Mus musculus Slc13a3 (Na(+)/dicarboxylate cotransporter 3)

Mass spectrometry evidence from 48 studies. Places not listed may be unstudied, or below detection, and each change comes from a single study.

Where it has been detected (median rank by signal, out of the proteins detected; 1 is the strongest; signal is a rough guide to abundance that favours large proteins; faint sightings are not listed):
• kidney tubules | no. 710 of 6100 (2 studies, 500 to 920)
• circle of Willis | no. 740 of 4000 (1 study)
• kidney cortex | no. 710 of 1700 (1 study)
• kidney | no. 1300 of 5100 (23 studies, middle half 1100 to 1900)
• glomerulus | no. 2000 of 4200 (3 studies, 1000 to 2200)
• astrocytes | no. 2500 of 6200 (1 study)
• liver | no. 3300 of 6000 (5 studies, 2900 to 4600)
• hypothalamus | no. 3800 of 7100 (2 studies, 2800 to 4800)
• hippocampus | no. 3800 of 6800 (3 studies, 3400 to 5200)
• cerebral cortex | no. 3800 of 6400 (2 studies, 2000 to 5700)
• cortex | no. 4000 of 6700 (1 study)
• brain | no. 5400 of 8500 (4 studies, 4300 to 5700)

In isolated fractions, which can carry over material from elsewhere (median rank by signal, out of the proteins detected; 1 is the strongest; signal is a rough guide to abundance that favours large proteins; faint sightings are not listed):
• kidney, integral membranes | no. 450 of 1700 (1 study)
• kidney, extracted fraction | no. 630 of 2300 (1 study)

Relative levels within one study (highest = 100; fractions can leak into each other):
• kidney 100, brain 20, liver 13
• kidney 100
• kidney 100, brain 14, liver 12
• dorsal spinal cord 100, dorsal root ganglion 9

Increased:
• kidney of C57BL/6J mice; 4 weeks vs 1 week of age: 8.9x (n=10)
• kidney of male mice; methionine-deprived diet vs control diet, both after ischemia-reperfusion injury: 1.9x (n=3)
• liver of adult male CD2F1 mice; C26 tumour-bearing cachexia vs PBS control, both vehicle-treated: 1.9x (n=4)

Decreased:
• hippocampus of 10-week-old male mice; CMTR1 conditional knockout (Emx1-Cre) vs wild type: 1.3x (n=4)
• kidney of adult mice; unilateral ureteral obstruction vs sham operation: 12x (n=5)
• kidney of adult male C57BL/6 mice; sepsis-associated acute kidney injury vs sepsis without kidney injury, both 24 h after LPS: 1.6x (n=6)
• kidney of male mice; ischemia-reperfusion injury vs sham, both on control diet: 1.9x (n=3)

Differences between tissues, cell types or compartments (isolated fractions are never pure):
• Mus musculus; dorsal spinal cord vs dorsal root ganglia: 12x higher (n=6)
• Mus musculus; kidney vs brain: 5x higher (n=2)
• Mus musculus; kidney vs brain: 7.1x higher (n=2)
• Mus musculus nuclear extract; kidney vs liver, ZT7: quantified only in Kidney ZT7 (n=3)
• Mus musculus nuclear extract; kidney vs liver, ZT10: quantified only in Kidney ZT10 (n=3)
• Mus musculus; lung vs kidney: quantified only in kidney (n=3)